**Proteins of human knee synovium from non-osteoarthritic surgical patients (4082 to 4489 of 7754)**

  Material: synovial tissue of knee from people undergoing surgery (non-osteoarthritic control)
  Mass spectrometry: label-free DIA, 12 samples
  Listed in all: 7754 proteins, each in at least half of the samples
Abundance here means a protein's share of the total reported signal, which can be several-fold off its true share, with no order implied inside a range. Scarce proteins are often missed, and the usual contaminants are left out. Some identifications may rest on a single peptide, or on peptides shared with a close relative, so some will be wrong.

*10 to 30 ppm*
  ABCC3, ATP-binding cassette sub-family C member 3
  ABCC9, ATP-binding cassette sub-family C member 9
  ACACA, Acetyl-CoA carboxylase 1
  ACP6, Lysophosphatidic acid phosphatase type 6
  ACSL5, Long-chain-fatty-acid--CoA ligase 5
  ACTBL2, Beta-actin-like protein 2
  ADA2, Adenosine deaminase 2
  ADAM22, Disintegrin and metalloproteinase domain-containing protein 22
  ADAM9, Disintegrin and metalloproteinase domain-containing protein 9
  ADD2, Beta-adducin
  ALKBH3, Alpha-ketoglutarate-dependent dioxygenase alkB homolog 3
  ALKBH4, Alpha-ketoglutarate-dependent dioxygenase alkB homolog 4
  AMPD3, AMP deaminase 3
  AMPH, Amphiphysin
  ANAPC7, Anaphase-promoting complex subunit 7
  APOBEC3F, DNA dC->dU-editing enzyme APOBEC-3F
  APP, Amyloid-beta precursor protein
  ARAF, Serine/threonine-protein kinase A-Raf
  ARHGAP4, Rho GTPase-activating protein 4
  ARHGEF7, Rho guanine nucleotide exchange factor 7
  ARL6, ADP-ribosylation factor-like protein 6
  ARL6IP4, ADP-ribosylation factor-like protein 6-interacting protein 4
  ARMC8, Armadillo repeat-containing protein 8
  ASAP1, Arf-GAP with SH3 domain, ANK repeat and PH domain-containing protein 1
  ASH2L, Set1/Ash2 histone methyltransferase complex subunit ASH2
  ATG2A, Autophagy-related protein 2 homolog A
  ATP11C, Phospholipid-transporting ATPase IG
  ATP1A2, Sodium/potassium-transporting ATPase subunit alpha-2
  ATXN1, Ataxin-1
  BAZ1B, Tyrosine-protein kinase BAZ1B
  BCHE, Cholinesterase
  BCL2L13, Bcl-2-like protein 13
  BICD2, Protein bicaudal D homolog 2
  BNIP3L, BCL2/adenovirus E1B 19 kDa protein-interacting protein 3-like
  BOLA1, BolA-like protein 1
  BRAF, Serine/threonine-protein kinase B-raf
  BRAP, BRCA1-associated protein
  BRD4, Bromodomain-containing protein 4
  BTF3, Transcription factor BTF3
  BTF3L4, Transcription factor BTF3 homolog 4
  C19orf12, Protein C19orf12
  C1GALT1C1, C1GALT1-specific chaperone 1
  C6orf89, Bombesin receptor-activated protein C6orf89
  C8orf82, UPF0598 protein C8orf82
  CAPN7, Calpain-7
  CASP7, Caspase-7
  CASP8, Caspase-8
  CCAR1, Cell division cycle and apoptosis regulator protein 1
  CCDC186, Coiled-coil domain-containing protein 186
  CCDC51, Mitochondrial potassium channel
  CCNH, Cyclin-H
  CCZ1B/CCZ1, Vacuolar fusion protein CCZ1 homolog B
  CDC23, Cell division cycle protein 23 homolog
  CDC5L, Cell division cycle 5-like protein
  CDK12, Cyclin-dependent kinase 12
  CDYL, Chromodomain Y-like protein
  CEP135, Centrosomal protein of 135 kDa
  CES2, Cocaine esterase
  CHAMP1, Chromosome alignment-maintaining phosphoprotein 1
  CHMP2B, Charged multivesicular body protein 2b
  CLCC1, Chloride channel CLIC-like protein 1
  CLNS1A, Methylosome subunit pICln
  CNPY2, Protein canopy homolog 2
  COG3, Conserved oligomeric Golgi complex subunit 3
  COL11A1, Collagen alpha-1(XI) chain
  COL11A2, Collagen alpha-2(XI) chain
  COL28A1, Collagen alpha-1(XXVIII) chain
  COL5A3, Collagen alpha-3(V) chain
  COL8A1, Collagen alpha-1(VIII) chain
  COMTD1, Catechol O-methyltransferase domain-containing protein 1
  COPS8, COP9 signalosome complex subunit 8
  COQ10B, Coenzyme Q-binding protein COQ10 homolog B, mitochondrial
  COQ7, NADPH-dependent 3-demethoxyubiquinone 3-hydroxylase, mitochondrial
  COQ8A, Atypical kinase COQ8A, mitochondrial
  CPSF2, Cleavage and polyadenylation specificity factor subunit 2
  CRELD2, Protein disulfide isomerase CRELD2
  CRISPLD1, Cysteine-rich secretory protein LCCL domain-containing 1
  CTIF, CBP80/20-dependent translation initiation factor
  CXorf38, Uncharacterized protein CXorf38
  CYP7B1, Cytochrome P450 7B1
  DAPK2, Death-associated protein kinase 2
  DCAF11, DDB1- and CUL4-associated factor 11
  DCAF5, DDB1- and CUL4-associated factor 5
  DCAF8, DDB1- and CUL4-associated factor 8
  DDAH1, N(G),N(G)-dimethylarginine dimethylaminohydrolase 1
  DDX21, Nucleolar RNA helicase 2
  DDX24, ATP-dependent RNA helicase DDX24
  DFFA, DNA fragmentation factor subunit alpha
  DGAT1, Diacylglycerol O-acyltransferase 1
  DHRS11, Dehydrogenase/reductase SDR family member 11
  DHRS3, Short-chain dehydrogenase/reductase 3
  DNAJB14, DnaJ homolog subfamily B member 14
  DOCK7, Dedicator of cytokinesis protein 7
  DSP, Desmoplakin
  DST, Dystonin
  DYM, Dymeclin
  EBF1, Transcription factor COE1
  EFL1, Elongation factor-like GTPase 1
  EHBP1L1, EH domain-binding protein 1-like protein 1
  EIF2B4, Translation initiation factor eIF2B subunit delta
  EMILIN3, EMILIN-3
  EPHB2, Ephrin type-B receptor 2
  EPHB4, Ephrin type-B receptor 4
  EPS8L2, Epidermal growth factor receptor kinase substrate 8-like protein 2
  ERI1, 3'-5' exoribonuclease 1
  ESAM, Endothelial cell-selective adhesion molecule
  ESF1, ESF1 homolog
  EXOSC8, Exosome complex component RRP43
  FAM210A, Protein FAM210A
  FCGR1A, High affinity immunoglobulin gamma Fc receptor I
  FER, Tyrosine-protein kinase Fer
  FHIT, Bis(5'-adenosyl)-triphosphatase
  FHL5, Four and a half LIM domains protein 5
  FHOD1, FH1/FH2 domain-containing protein 1
  FIBIN, Fin bud initiation factor homolog
  FILIP1, Filamin-A-interacting protein 1
  FNDC3B, Fibronectin type III domain-containing protein 3B
  FOXK1, Forkhead box protein K1
  GAB1, GRB2-associated-binding protein 1
  GABPA, GA-binding protein alpha chain
  GALNT5, Polypeptide N-acetylgalactosaminyltransferase 5
  GAS7, Growth arrest-specific protein 7
  GCLM, Glutamate--cysteine ligase regulatory subunit
  GGCX, Vitamin K-dependent gamma-carboxylase
  GIMAP8, GTPase IMAP family member 8
  GLCE, D-glucuronyl C5-epimerase
  GLT8D2, Glycosyltransferase 8 domain-containing protein 2
  GNB2, Guanine nucleotide-binding protein G(I)/G(S)/G(T) subunit beta-2
  GNL2, Nucleolar GTP-binding protein 2
  GNL3, Guanine nucleotide-binding protein-like 3
  GOLGA1, Golgin subfamily A member 1
  GOLGA2, Golgin subfamily A member 2
  GOSR1, Golgi SNAP receptor complex member 1
  GPRC5B, G-protein coupled receptor family C group 5 member B
  GRSF1, G-rich sequence factor 1
  GTF2F2, General transcription factor IIF subunit 2
  GTF2H2/GTF2H2C, General transcription factor IIH subunit 2
  GUF1, Translation factor GUF1, mitochondrial
  GYG2, Glycogenin-2
  GZMK, Granzyme K
  HDAC7, Histone deacetylase 7
  HEATR5A, HEAT repeat-containing protein 5A
  HELZ, Probable helicase with zinc finger domain
  HMCES, Abasic site processing protein HMCES
  HMGA1, High mobility group protein HMG-I/HMG-Y
  HPGD, 15-hydroxyprostaglandin dehydrogenase [NAD(+)]
  HSD17B13, 17-beta-hydroxysteroid dehydrogenase 13
  HSDL1, Inactive hydroxysteroid dehydrogenase-like protein 1
  HSPA14, Heat shock 70 kDa protein 14
  HSPBP1, Hsp70-binding protein 1
  IBTK, Inhibitor of Bruton tyrosine kinase
  ICA1, Islet cell autoantigen 1
  IDUA, Alpha-L-iduronidase
  IGKV1-12/IGKV1D-12, Immunoglobulin kappa variable 1-12
  IGLL1, Immunoglobulin lambda-like polypeptide 1
  IGLV7-43, Immunoglobulin lambda variable 7-43
  IK, Protein Red
  IKBKB, Inhibitor of nuclear factor kappa-B kinase subunit beta
  IKBKG, NF-kappa-B essential modulator
  IL4I1, L-amino-acid oxidase
  IMPACT, Protein IMPACT
  INPP5F, Phosphatidylinositide phosphatase SAC2
  INTS9, Integrator complex subunit 9
  IRF2BP1, Interferon regulatory factor 2-binding protein 1
  IRF3, Interferon regulatory factor 3
  ISG15, Ubiquitin-like protein ISG15
  ITPKC, Inositol-trisphosphate 3-kinase C
  IWS1, Protein IWS1 homolog
  JAK1, Tyrosine-protein kinase JAK1
  KATNAL1, Katanin p60 ATPase-containing subunit A-like 1
  KIAA0930, Uncharacterized protein KIAA0930
  KIF2A, Kinesin-like protein KIF2A
  KIF3A, Kinesin-like protein KIF3A
  KIF3B, Kinesin-like protein KIF3B
  KRT18, Keratin, type I cytoskeletal 18
  LARP1, La-related protein 1
  LARS2, Leucine--tRNA ligase, mitochondrial
  LCN2, Neutrophil gelatinase-associated lipocalin
  LEPR, Leptin receptor
  LIMD1, LIM domain-containing protein 1
  LOXL2, Lysyl oxidase homolog 2
  LPCAT1, Lysophosphatidylcholine acyltransferase 1
  LPXN, Leupaxin
  MACF1, Microtubule-actin cross-linking factor 1, isoforms 1/2/3/4/5
  MAN2C1, Alpha-mannosidase 2C1
  MARCHF6, E3 ubiquitin-protein ligase MARCHF6
  MAST4, Microtubule-associated serine/threonine-protein kinase 4
  MBD2, Methyl-CpG-binding domain protein 2
  MBOAT1, Membrane-bound glycerophospholipid O-acyltransferase 1
  MCM4, DNA replication licensing factor MCM4
  MEAK7, MTOR-associated protein MEAK7
  METTL14, N(6)-adenosine-methyltransferase non-catalytic subunit METTL14
  MFN2, Mitofusin-2
  MFSD6, Major facilitator superfamily domain-containing protein 6
  MIA3, Transport and Golgi organization protein 1 homolog
  MICAL2, [F-actin]-monooxygenase MICAL2
  MIGA2, Mitoguardin 2
  MKRN2, E3 ubiquitin-protein ligase makorin-2
  MMGT1, ER membrane protein complex subunit 5
  MMS19, MMS19 nucleotide excision repair protein homolog
  MOB3A, MOB kinase activator 3A
  MPRIP, Myosin phosphatase Rho-interacting protein
  MRPL1, Large ribosomal subunit protein uL1m
  MRPL19, Large ribosomal subunit protein bL19m
  MRPL2, Large ribosomal subunit protein uL2m
  MRPL21, Large ribosomal subunit protein bL21m
  MRPL23, Large ribosomal subunit protein uL23m
  MRPL34, Large ribosomal subunit protein bL34m
  MRPS23, Small ribosomal subunit protein mS23
  MRPS34, Small ribosomal subunit protein mS34
  MRPS7, Small ribosomal subunit protein uS7m
  MRRF, Ribosome-recycling factor, mitochondrial
  MS4A6A, Membrane-spanning 4-domains subfamily A member 6A
  MTM1, Myotubularin
  MTMR1, Phosphatidylinositol-3-phosphate phosphatase MTMR1
  MTMR2, Phosphatidylinositol-3,5-bisphosphate 3-phosphatase MTMR2
  MYH14, Myosin-14
  NAA10, N-alpha-acetyltransferase 10
  NARS2, Asparaginyl-tRNA synthetase
  NAT10, RNA cytidine acetyltransferase
  NCBP2, Nuclear cap-binding protein subunit 2
  NCK2, Cytoplasmic protein NCK2
  NDUFAF6, NADH dehydrogenase (ubiquinone) complex I, assembly factor 6
  NEDD4, E3 ubiquitin-protein ligase NEDD4
  NEU1, Sialidase-1
  NF2, Merlin
  NFATC2, Nuclear factor of activated T-cells, cytoplasmic 2
  NMI, N-myc-interactor
  NMT2, Glycylpeptide N-tetradecanoyltransferase 2
  NOC2L, Nucleolar complex protein 2 homolog
  NOC3L, Nucleolar complex protein 3 homolog
  NOTCH3, Neurogenic locus notch homolog protein 3
  NPRL3, GATOR1 complex protein NPRL3
  NRF1, Nuclear respiratory factor 1
  NSUN2, RNA cytosine C(5)-methyltransferase NSUN2
  NT5C3A, Cytosolic 5'-nucleotidase 3A
  NUB1, NEDD8 ultimate buster 1
  NUDT16, U8 snoRNA-decapping enzyme
  NUDT18, 8-oxo-dGDP phosphatase NUDT18
  NUDT19, Acyl-coenzyme A diphosphatase NUDT19
  NUMBL, Numb-like protein
  NUP107, Nuclear pore complex protein Nup107
  NUP214, Nuclear pore complex protein Nup214
  OAF, Out at first protein homolog
  OAS1, 2'-5'-oligoadenylate synthase 1
  OAS2, 2'-5'-oligoadenylate synthase 2
  OGFOD3, 2-oxoglutarate and iron-dependent oxygenase domain-containing protein 3
  ORMDL3, ORM1-like protein 3
  PBLD, Phenazine biosynthesis-like domain-containing protein
  PCYOX1L, Prenylcysteine oxidase 1-like
  PDE2A, cGMP-dependent 3',5'-cyclic phosphodiesterase
  PDK2, [Pyruvate dehydrogenase (acetyl-transferring)] kinase isozyme 2, mitochondrial
  PHF6, PHD finger protein 6
  PHYHD1, Phytanoyl-CoA dioxygenase domain-containing protein 1
  PI4KA, Phosphatidylinositol 4-kinase alpha
  PIP4K2C, Phosphatidylinositol 5-phosphate 4-kinase type-2 gamma
  PLA2G15, Lysosomal phospholipase A and acyltransferase
  PLCB2, 1-phosphatidylinositol 4,5-bisphosphate phosphodiesterase beta-2
  PNPLA2, Patatin-like phospholipase domain-containing protein 2
  PNPT1, Polyribonucleotide nucleotidyltransferase 1, mitochondrial
  POLR1C, DNA-directed RNA polymerases I and III subunit RPAC1
  POLR2I, DNA-directed RNA polymerase II subunit RPB9
  POLR2L, DNA-directed RNA polymerases I, II, and III subunit RPABC5
  PPM1M, Protein phosphatase 1M
  PPOX, Protoporphyrinogen oxidase
  PPP1R13L, RelA-associated inhibitor
  PPP1R21, Protein phosphatase 1 regulatory subunit 21
  PPP2R5E, Serine/threonine-protein phosphatase 2A 56 kDa regulatory subunit epsilon isoform
  PREB, Guanine nucleotide-exchange factor SEC12
  PRKAB1, 5'-AMP-activated protein kinase subunit beta-1
  PRMT9, Protein arginine N-methyltransferase 9
  PROZ, Vitamin K-dependent protein Z
  PRP4K, Serine/threonine-protein kinase PRP4 homolog
  PRPF40B, Pre-mRNA-processing factor 40 homolog B
  PSD3, PH and SEC7 domain-containing protein 3
  PSMG3, Proteasome assembly chaperone 3
  PTBP3, Polypyrimidine tract-binding protein 3
  PTK2B, Protein-tyrosine kinase 2-beta
  PTPRM, Receptor-type tyrosine-protein phosphatase mu
  PUM3, Pumilio homolog 3
  PXK, PX domain-containing protein kinase-like protein
  RAB11A, Ras-related protein Rab-11A
  RAB3GAP2, Rab3 GTPase-activating protein non-catalytic subunit
  RAB3IL1, Guanine nucleotide exchange factor for Rab-3A
  RABEP1, Rab GTPase-binding effector protein 1
  RABGAP1, Rab GTPase-activating protein 1
  RALGAPB, Ral GTPase-activating protein subunit beta
  RANBP2, E3 SUMO-protein ligase RanBP2
  RASA4, Ras GTPase-activating protein 4
  RASSF2, Ras association domain-containing protein 2
  RBL2, Retinoblastoma-like protein 2
  RBM12B, RNA-binding protein 12B
  RBM34, RNA-binding protein 34
  RBM4, RNA-binding protein 4
  RBP1, Retinol-binding protein 1
  RBSN, Rabenosyn-5
  RECK, Reversion-inducing cysteine-rich protein with Kazal motifs
  RHBDF1, Inactive rhomboid protein 1
  RHBDF2, Inactive rhomboid protein 2
  RNF114, E3 ubiquitin-protein ligase RNF114
  RNF123, E3 ubiquitin-protein ligase RNF123
  RRP9, U3 small nucleolar RNA-interacting protein 2
  RRS1, Ribosome biogenesis regulatory protein homolog
  SACS, Sacsin
  SARDH, Sarcosine dehydrogenase, mitochondrial
  SARM1, NAD(+) hydrolase SARM1
  SBF2, Myotubularin-related protein 13
  SCARB1, Scavenger receptor class B member 1
  SCRIB, Protein scribble homolog
  SCRN3, Secernin-3
  SDC1, Syndecan-1
  SDHAF4, Succinate dehydrogenase assembly factor 4, mitochondrial
  SEC24B, Protein transport protein Sec24B
  SEMA3C, Semaphorin-3C
  SERF2, Small EDRK-rich factor 2
  SFT2D2, Vesicle transport protein SFT2B
  SH2D3C, SH2 domain-containing protein 3C
  SHTN1, Shootin-1
  SIAE, Sialate O-acetylesterase
  SIPA1, Signal-induced proliferation-associated protein 1
  SLC12A4, Solute carrier family 12 member 4
  SLC16A3, Monocarboxylate transporter 4
  SLC25A16, Solute carrier family 25 member 16
  SLC25A46, Mitochondrial outer membrane protein SLC25A46
  SLC27A4, Long-chain fatty acid transport protein 4
  SLC2A10, Solute carrier family 2, facilitated glucose transporter member 10
  SLC2A5, Solute carrier family 2, facilitated glucose transporter member 5
  SLC30A5, Proton-coupled zinc antiporter SLC30A5
  SLC35B4, Nucleotide sugar transporter SLC35B4
  SLMAP, Sarcolemmal membrane-associated protein
  SNRPF, Small nuclear ribonucleoprotein F
  SNUPN, Snurportin-1
  SNW1, SNW domain-containing protein 1
  SNX7, Sorting nexin-7
  SOS1, Son of sevenless homolog 1
  SPARCL1, SPARC-like protein 1
  SPATS2, Spermatogenesis-associated serine-rich protein 2
  SPG21, Maspardin
  SPPL2B, Signal peptide peptidase-like 2B
  SRA1, Steroid receptor RNA activator 1
  SREK1, Splicing regulatory glutamine/lysine-rich protein 1
  SRPK2, SRSF protein kinase 2
  SRSF9, Serine/arginine-rich splicing factor 9
  STAM, Signal transducing adapter molecule 1
  STAM2, Signal transducing adapter molecule 2
  STEAP2, Metalloreductase STEAP2
  STK38, Serine/threonine-protein kinase 38
  STRN, Striatin
  STX11, Syntaxin-11
  STX6, Syntaxin-6
  SULF2, Extracellular sulfatase Sulf-2
  SUPT4H1, Transcription elongation factor SPT4
  SUPT5H, Transcription elongation factor SPT5
  SVIL, Supervillin
  SYPL2, Synaptophysin-like protein 2
  TBC1D22A, TBC1 domain family member 22A
  TBCE, Tubulin-specific chaperone E
  TBCEL, Tubulin-specific chaperone cofactor E-like protein
  TEFM, Transcription elongation factor, mitochondrial
  TEX264, Testis-expressed protein 264
  TGOLN2, Trans-Golgi network integral membrane protein 2
  THOC2, THO complex subunit 2
  TIA1, Cytotoxic granule associated RNA binding protein TIA1
  TIMM22, Mitochondrial import inner membrane translocase subunit Tim22
  TLR7, Toll-like receptor 7
  TM6SF1, Transmembrane 6 superfamily member 1
  TMEM115, Transmembrane protein 115
  TMEM160, Transmembrane protein 160
  TMEM165, Putative divalent cation/proton antiporter TMEM165
  TMEM50B, Transmembrane protein 50B
  TMEM63A, Mechanosensitive cation channel TMEM63A
  TMEM68, DGAT1/2-independent enzyme synthesizing storage lipids
  TMT1B, Thiol S-methyltransferase TMT1B
  TNFAIP6, Tumor necrosis factor-inducible gene 6 protein
  TNS3, Tensin-3
  TPD52L1, Tumor protein D53
  TPK1, Thiamine pyrophosphokinase 1
  TPST1, Protein-tyrosine sulfotransferase 1
  TRA2A, Transformer-2 protein homolog alpha
  TRAM2, Translocating chain-associated membrane protein 2
  TRAPPC1, Trafficking protein particle complex subunit 1
  TRAPPC9, Trafficking protein particle complex subunit 9
  TREM1, Triggering receptor expressed on myeloid cells 1
  TRIP4, Activating signal cointegrator 1
  TSC22D4, TSC22 domain family protein 4
  TSR1, Pre-rRNA-processing protein TSR1 homolog
  TTC1, Tetratricopeptide repeat protein 1
  TTC7B, Tetratricopeptide repeat protein 7B
  TTC9, Tetratricopeptide repeat protein 9A
  UBE2Q1, Ubiquitin-conjugating enzyme E2 Q1
  UBE2R2, Ubiquitin-conjugating enzyme E2 R2
  UBXN6, UBX domain-containing protein 6
  UQCC1, Ubiquinol-cytochrome c reductase complex assembly factor 1
  USP10, Ubiquitin carboxyl-terminal hydrolase 10
  UTP4, U3 small nucleolar RNA-associated protein 4 homolog
  VMP1, Vacuole membrane protein 1
  VPS28, Vacuolar protein sorting-associated protein 28 homolog
  VPS33B, Vacuolar protein sorting-associated protein 33B
  WDR12, Ribosome biogenesis protein WDR12
  WDR43, WD repeat-containing protein 43
  XAB2, Pre-mRNA-splicing factor SYF1
  XRCC1, DNA repair protein XRCC1
  XRN2, 5'-3' exoribonuclease 2
  YTHDC1, YTH domain-containing protein 1
  ZC3H15, Zinc finger CCCH domain-containing protein 15
  ZKSCAN1, Zinc finger protein with KRAB and SCAN domains 1
  ZNF385B, Zinc finger protein 385B
  ZNFX1, NFX1-type zinc finger-containing protein 1